Arabidopsis thaliana At1g04040, At1g04040/F21M11_2

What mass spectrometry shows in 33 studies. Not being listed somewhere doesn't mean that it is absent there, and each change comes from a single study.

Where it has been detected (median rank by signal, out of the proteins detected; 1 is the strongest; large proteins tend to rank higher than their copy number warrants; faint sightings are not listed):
• root: no. 300 of 7100 (4 studies, 7 to 1800)
• cultured cells: no. 770 of 3500 (1 study)
• whole plant: no. 1200 of 4500 (4 studies, 450 to 1400)
• shoot: no. 1200 of 4800 (4 studies, 30 to 1400)
• leaf: no. 1100 of 2600 (5 studies, 98 to 2000)
• seedling: no. 1500 of 4000 (11 studies, middle half 1400 to 2500)
• rosette: no. 1700 of 3800 (3 studies, 860 to 2500)

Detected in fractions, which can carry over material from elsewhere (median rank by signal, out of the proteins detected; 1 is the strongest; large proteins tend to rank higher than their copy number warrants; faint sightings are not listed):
• leaf, cell wall: no. 41 of 2300 (1 study)
• leaf nuclei, nuclear extract: no. 69 of 1600 (1 study)
• shoot, thylakoids: no. 360 of 2600 (1 study)
• root, plasma membrane: no. 510 of 4800 (1 study)
• leaf, membranes: no. 340 of 1500 (1 study)

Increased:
• leaves of 5-week-old Arabidopsis thaliana Col-0 plants | 8 h high light vs normal light | 1.7-fold (n=4)
• 6-day-old Arabidopsis thaliana Col-0 seedlings | lincomycin vs untreated, in Col-0 | 2.4-fold (n=3)

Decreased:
• Arabidopsis thaliana suspension cell cultures | phosphate vs phosphate-starved | 1.6-fold (n=4)
• leaves of five-week-old Arabidopsis thaliana plants | 24 h high light vs control light, wild type | 1.6-fold (n=3)
• whole seedlings of Arabidopsis thaliana Col-0 grown 3 days in the dark | 48 h white light vs 0 h (etiolated) | 2-fold (n=3)
• whole seedlings of Arabidopsis thaliana Col-0 grown 3 days in the dark | 72 h white light vs 0 h (etiolated) | 1.9-fold (n=3)
• whole seedlings of Arabidopsis thaliana Col-0 grown 3 days in the dark | 96 h white light vs 0 h (etiolated) | 1.7-fold (n=3)